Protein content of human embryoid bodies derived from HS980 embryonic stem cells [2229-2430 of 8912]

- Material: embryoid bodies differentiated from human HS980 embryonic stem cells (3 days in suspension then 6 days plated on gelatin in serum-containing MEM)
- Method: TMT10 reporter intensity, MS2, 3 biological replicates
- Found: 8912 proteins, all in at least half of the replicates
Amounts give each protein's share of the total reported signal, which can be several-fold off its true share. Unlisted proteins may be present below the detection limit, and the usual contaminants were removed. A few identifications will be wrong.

| symbol | protein | abundance (%) |
| --- | --- | --- |
| INPPL1 | Phosphatidylinositol 3,4,5-trisphosphate 5-phosphatase 2 | 0.012 |
| MYDGF | Myeloid-derived growth factor | 0.012 |
| LLGL2 | LLGL scribble cell polarity complex component 2 | 0.012 |
| VCPIP1 | Deubiquitinating protein VCPIP1 | 0.012 |
| BAZ1A | Bromodomain adjacent to zinc finger domain protein 1A | 0.012 |
| PIK3C3 | Phosphatidylinositol 3-kinase catalytic subunit type 3 | 0.012 |
| SNRPG/SNRPGP15 | Small nuclear ribonucleoprotein G | 0.012 |
| MFAP1 | Microfibrillar-associated protein 1 | 0.012 |
| SRBD1 | S1 RNA-binding domain-containing protein 1 | 0.012 |
| SLC20A2 | Sodium-dependent phosphate transporter 2 | 0.012 |
| DPM1 | Dolichol-phosphate mannosyltransferase subunit 1 | 0.012 |
| ESF1 | ESF1 homolog | 0.012 |
| SMARCB1 | SWI/SNF-related matrix-associated actin-dependent regulator of chromatin subfamily B member 1 | 0.012 |
| PTBP2 | Polypyrimidine tract-binding protein 2 | 0.012 |
| ADD3 | Gamma-adducin | 0.012 |
| RBMS1 | RNA-binding motif, single-stranded-interacting protein 1 | 0.012 |
| SNU13 | NHP2-like protein 1 | 0.012 |
| ENO2 | Gamma-enolase | 0.012 |
| PTPA | Serine/threonine-protein phosphatase 2A activator | 0.012 |
| NAP1L4 | Nucleosome assembly protein 1-like 4 | 0.012 |
| SKIC2 | Superkiller complex protein 2 | 0.012 |
| ARHGAP12 | Rho GTPase-activating protein 12 | 0.012 |
| MLH1 | DNA mismatch repair protein Mlh1 | 0.012 |
| LUC7L | Putative RNA-binding protein Luc7-like 1 | 0.012 |
| VPS33B | Vacuolar protein sorting-associated protein 33B | 0.012 |
| PML | Protein PML | 0.012 |
| SIRT1 | NAD-dependent protein deacetylase sirtuin-1 | 0.012 |
| RAB21 | Ras-related protein Rab-21 | 0.012 |
| GFPT2 | Glutamine--fructose-6-phosphate aminotransferase [isomerizing] 2 | 0.012 |
| ALDH2 | Aldehyde dehydrogenase, mitochondrial | 0.012 |
| DCTN3 | Dynactin subunit 3 | 0.012 |
| RPL22 | Large ribosomal subunit protein eL22 | 0.012 |
| PCF11 | Pre-mRNA cleavage complex 2 protein Pcf11 | 0.012 |
| PITHD1 | PITH domain-containing protein 1 | 0.012 |
| TBL1X | F-box-like/WD repeat-containing protein TBL1X | 0.012 |
| COLGALT1 | Procollagen galactosyltransferase 1 | 0.012 |
| CTH | Cystathionine gamma-lyase | 0.012 |
| H1-1 | Histone H1.1 | 0.012 |
| SEC22B | Vesicle-trafficking protein SEC22b | 0.012 |
| ADK | Adenosine kinase | 0.012 |
| DOP1B | Protein DOP1B | 0.012 |
| GYS1 | Glycogen [starch] synthase, muscle | 0.012 |
| GPHN | Gephyrin | 0.012 |
| GNL3L | Guanine nucleotide-binding protein-like 3-like protein | 0.012 |
| ACSL1 | Long-chain-fatty-acid--CoA ligase 1 | 0.012 |
| RIC8A | Chaperone Ric-8A | 0.012 |
| SH3GLB1 | Endophilin-B1 | 0.012 |
| CCDC22 | Coiled-coil domain-containing protein 22 | 0.012 |
| BAG6 | Large proline-rich protein BAG6 | 0.012 |
| FST | Follistatin | 0.012 |
| NACC1 | Nucleus accumbens-associated protein 1 | 0.012 |
| CCDC88A | Girdin | 0.012 |
| ACSS2 | Acetyl-coenzyme A synthetase, cytoplasmic | 0.012 |
| CDC27 | Cell division cycle protein 27 homolog | 0.012 |
| CHAF1A | Chromatin assembly factor 1 subunit A | 0.012 |
| SNX4 | Sorting nexin-4 | 0.012 |
| CBLB | E3 ubiquitin-protein ligase CBL-B | 0.012 |
| PSMD14 | 26S proteasome non-ATPase regulatory subunit 14 | 0.012 |
| PLK1 | Serine/threonine-protein kinase PLK1 | 0.012 |
| UTP18 | U3 small nucleolar RNA-associated protein 18 homolog | 0.012 |
| C15orf38-AP3S2 | Arpin | 0.012 |
| SNTB2 | Beta-2-syntrophin | 0.012 |
| ECH1 | Delta(3,5)-Delta(2,4)-dienoyl-CoA isomerase, mitochondrial | 0.012 |
| NKTR | NK-tumor recognition protein | 0.012 |
| BAX | Apoptosis regulator BAX | 0.012 |
| SUCLG1 | Succinate--CoA ligase [ADP/GDP-forming] subunit alpha, mitochondrial | 0.012 |
| ARL3 | ADP-ribosylation factor-like protein 3 | 0.012 |
| EMD | Emerin | 0.012 |
| TBC1D9B | TBC1 domain family member 9B | 0.012 |
| DHX37 | Probable ATP-dependent RNA helicase DHX37 | 0.012 |
| CUX1 | Homeobox protein cut-like 1 | 0.012 |
| MYD88 | Myeloid differentiation primary response protein MyD88 | 0.012 |
| CGA | Glycoprotein hormones alpha chain | 0.012 |
| PPP1R13L | RelA-associated inhibitor | 0.012 |
| CYB5R1 | NADH-cytochrome b5 reductase 1 | 0.012 |
| RTKN | Rhotekin | 0.012 |
| MT-CO2 | Cytochrome c oxidase subunit 2 | 0.012 |
| NDUFV1 | NADH dehydrogenase [ubiquinone] flavoprotein 1, mitochondrial | 0.012 |
| TRIP4 | Activating signal cointegrator 1 | 0.012 |
| CECR2 | Chromatin remodeling regulator CECR2 | 0.012 |
| APPL2 | DCC-interacting protein 13-beta | 0.012 |
| CLPB | Mitochondrial disaggregase | 0.012 |
| TBK1 | Serine/threonine-protein kinase TBK1 | 0.012 |
| ART4 | Ecto-ADP-ribosyltransferase 4 | 0.012 |
| PSMB6 | Proteasome subunit beta type-6 | 0.012 |
| RAC1 | Ras-related C3 botulinum toxin substrate 1 | 0.012 |
| PSMD9 | 26S proteasome non-ATPase regulatory subunit 9 | 0.012 |
| ACOT9 | Acyl-coenzyme A thioesterase 9, mitochondrial | 0.012 |
| CASP6 | Caspase-6 | 0.012 |
| STAT3 | Signal transducer and activator of transcription 3 | 0.012 |
| ALAD | Delta-aminolevulinic acid dehydratase | 0.012 |
| ERO1A | ERO1-like protein alpha | 0.012 |
| NUP85 | Nuclear pore complex protein Nup85 | 0.012 |
| WASL | Actin nucleation-promoting factor WASL | 0.012 |
| NRAS | GTPase NRas | 0.012 |
| SEPHS1 | Selenide, water dikinase 1 | 0.011 |
| RPS6KA4 | Ribosomal protein S6 kinase alpha-4 | 0.011 |
| N4BP1 | NEDD4-binding protein 1 | 0.011 |
| RBM12B | RNA-binding protein 12B | 0.011 |
| ZC2HC1A | Zinc finger C2HC domain-containing protein 1A | 0.011 |
| FAM114A2 | Protein FAM114A2 | 0.011 |
| LPCAT1 | Lysophosphatidylcholine acyltransferase 1 | 0.011 |
| VAMP8 | Vesicle-associated membrane protein 8 | 0.011 |
| ARMCX2 | Armadillo repeat-containing X-linked protein 2 | 0.011 |
| RPS28 | Small ribosomal subunit protein eS28 | 0.011 |
| UQCRFS1/UQCRFS1P1 | Cytochrome b-c1 complex subunit Rieske, mitochondrial | 0.011 |
| YTHDC1 | YTH domain-containing family protein | 0.011 |
| PPIF | Peptidyl-prolyl cis-trans isomerase F, mitochondrial | 0.011 |
| BAIAP2L1 | BAR/IMD domain-containing adapter protein 2-like 1 | 0.011 |
| RPRD1B | Regulation of nuclear pre-mRNA domain-containing protein 1B | 0.011 |
| KANK2 | KN motif and ankyrin repeat domain-containing protein 2 | 0.011 |
| NAA50 | N-alpha-acetyltransferase 50 | 0.011 |
| LSM4 | U6 snRNA-associated Sm-like protein LSm4 | 0.011 |
| SH3GLB2 | Endophilin-B2 | 0.011 |
| GOLPH3 | Golgi phosphoprotein 3 | 0.011 |
| COLEC12 | Collectin-12 | 0.011 |
| CPNE1 | Copine-1 | 0.011 |
| WDR48 | WD repeat-containing protein 48 | 0.011 |
| CLIP2 | CAP-Gly domain-containing linker protein 2 | 0.011 |
| PMPCA | Mitochondrial-processing peptidase subunit alpha | 0.011 |
| SMPD4 |  | 0.011 |
| DPYSL5 | Dihydropyrimidinase-related protein 5 | 0.011 |
| POLD3 | DNA polymerase delta subunit 3 | 0.011 |
| LRRC41 | Leucine-rich repeat-containing protein 41 | 0.011 |
| PTGR1 | Prostaglandin reductase 1 | 0.011 |
| UBE2G1 | Ubiquitin-conjugating enzyme E2 G1 | 0.011 |
| FAM136A | Protein FAM136A | 0.011 |
| RAB1B | Ras-related protein Rab-1B | 0.011 |
| SYNE1 | Nesprin-1 | 0.011 |
| VWA8 | von Willebrand factor A domain-containing protein 8 | 0.011 |
| CBL | E3 ubiquitin-protein ligase CBL | 0.011 |
| DAP3 | Small ribosomal subunit protein mS29 | 0.011 |
| LSM14A | Protein LSM14 homolog A | 0.011 |
| MOSPD2 | Motile sperm domain-containing protein 2 | 0.011 |
| TBCE | Tubulin-specific chaperone E | 0.011 |
| PCID2 | PCI domain-containing protein 2 | 0.011 |
| NEDD1 | Protein NEDD1 | 0.011 |
| TBC1D5 | TBC1 domain family member 5 | 0.011 |
| RBM3 | RNA-binding protein 3 | 0.011 |
| AGK | Acylglycerol kinase, mitochondrial | 0.011 |
| RRP9 | U3 small nucleolar RNA-interacting protein 2 | 0.011 |
| DENND4C | DENN domain-containing protein 4C | 0.011 |
| CDC40 | Pre-mRNA-processing factor 17 | 0.011 |
| OSBPL11 | Oxysterol-binding protein-related protein 11 | 0.011 |
| RREB1 | Ras-responsive element-binding protein 1 | 0.011 |
| CLPTM1 | Putative lipid scramblase CLPTM1 | 0.011 |
| PPP1R9B | Neurabin-2 | 0.011 |
| ATP5PB | ATP synthase peripheral stalk subunit b, mitochondrial | 0.011 |
| KIF20A | Kinesin-like protein KIF20A | 0.011 |
| RASA2 | Ras GTPase-activating protein 2 | 0.011 |
| TMEM214 | Transmembrane protein 214 | 0.011 |
| DOCK1 | Dedicator of cytokinesis 1 | 0.011 |
| LARS2 | Leucine--tRNA ligase, mitochondrial | 0.011 |
| LIMS3 | LIM and senescent cell antigen-like-containing domain protein | 0.011 |
| CHMP2B | Charged multivesicular body protein 2b | 0.011 |
| HDAC1 | Histone deacetylase 1 | 0.011 |
| ANKRD28 | Serine/threonine-protein phosphatase 6 regulatory ankyrin repeat subunit A | 0.011 |
| RPRD2 | Regulation of nuclear pre-mRNA domain-containing protein 2 | 0.011 |
| MAP7D1 | MAP7 domain-containing protein 1 | 0.011 |
| FAM114A1 | Protein NOXP20 | 0.011 |
| SRM | Spermidine synthase | 0.011 |
| MRPS5 | Small ribosomal subunit protein uS5m | 0.011 |
| CSNK1A1/CSNK1A1L | Casein kinase I isoform alpha | 0.011 |
| DMAP1 | DNA methyltransferase 1-associated protein 1 | 0.011 |
| CWF19L1 | CWF19-like protein 1 | 0.011 |
| DIS3L2 | DIS3-like exonuclease 2 | 0.011 |
| SIPA1L1 | Signal-induced proliferation-associated 1-like protein 1 | 0.011 |
| GATAD2B | Transcriptional repressor p66-beta | 0.011 |
| AMPD2 | AMP deaminase 2 | 0.011 |
| PPP1R21 | Protein phosphatase 1 regulatory subunit 21 | 0.011 |
| TRMT1L | tRNA (guanine(27)-N(2))-dimethyltransferase | 0.011 |
| SERPINB6 | Serpin B6 | 0.011 |
| TXNDC9 | Thioredoxin domain-containing protein 9 | 0.011 |
| NDUFS2 | NADH dehydrogenase [ubiquinone] iron-sulfur protein 2, mitochondrial | 0.011 |
| NOL8 | Nucleolar protein 8 | 0.011 |
| SPCS2 | Signal peptidase complex subunit 2 | 0.011 |
| HMGN5 | High mobility group nucleosome-binding domain-containing protein 5 | 0.011 |
| MALT1 | Mucosa-associated lymphoid tissue lymphoma translocation protein 1 | 0.011 |
| FAF2 | FAS-associated factor 2 | 0.011 |
| DYNLL1 | Dynein light chain 1, cytoplasmic | 0.011 |
| EEF1E1 | Eukaryotic translation elongation factor 1 epsilon-1 | 0.011 |
| EWSR1 | RNA-binding protein EWS | 0.011 |
| SRFBP1 | Serum response factor-binding protein 1 | 0.011 |
| ABLIM1 | Actin-binding LIM protein 1 | 0.011 |
| ITGB4 | Integrin beta-4 | 0.011 |
| TSR1 | Pre-rRNA-processing protein TSR1 homolog | 0.011 |
| NECTIN1 | Nectin-1 | 0.011 |
| AIMP2 | Aminoacyl tRNA synthase complex-interacting multifunctional protein 2 | 0.011 |
| MRPL15 | Large ribosomal subunit protein uL15m | 0.011 |
| SH3BP1 | SH3 domain-binding protein 1 | 0.011 |
| KMT2D | Histone-lysine N-methyltransferase 2D | 0.011 |
| LRWD1 | Leucine-rich repeat and WD repeat-containing protein 1 | 0.011 |
| PHLDB1 | Pleckstrin homology-like domain family B member 1 | 0.011 |
| SPTLC2 | Serine palmitoyltransferase 2 | 0.011 |
| SETX | Probable helicase senataxin | 0.011 |
| NFKB2 | Nuclear factor NF-kappa-B p100 subunit | 0.011 |
| PDCL3 | Phosducin-like protein 3 | 0.011 |
| MPZL1 | Myelin protein zero-like protein 1 | 0.011 |
| OSGEP | tRNA N6-adenosine threonylcarbamoyltransferase | 0.011 |
| SEH1L | Nucleoporin SEH1 | 0.011 |
| SRSF4 | Serine/arginine-rich splicing factor 4 | 0.011 |
| PMS1 | PMS1 protein homolog 1 | 0.011 |